## Bacteroides thetaiotaomicron BT_2117, Outer membrane protein, putative

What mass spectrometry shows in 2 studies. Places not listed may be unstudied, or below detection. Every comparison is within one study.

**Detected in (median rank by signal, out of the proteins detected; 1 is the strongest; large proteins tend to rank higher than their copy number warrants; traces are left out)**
- cultured cells [rank 750 of 2200 (1 study)]

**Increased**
- Bacteroides thetaiotaomicron VPI-5482 cultures in minimal medium | mucin vs glucose as sole carbon source | quantified only in Mucin (n=3)
- Bacteroides thetaiotaomicron VPI-5482 cultures in minimal medium | soy protein vs glucose as sole carbon source | quantified only in Soy protein (n=3)
- Bacteroides thetaiotaomicron VPI-5482 cultures in minimal medium | yeast protein vs glucose as sole carbon source | quantified only in Yeast protein (n=3)

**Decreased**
- Bacteroides thetaiotaomicron VPI-5482 cultures in minimal medium | egg-white protein vs yeast protein as sole carbon source | quantified only in Yeast protein (n=4)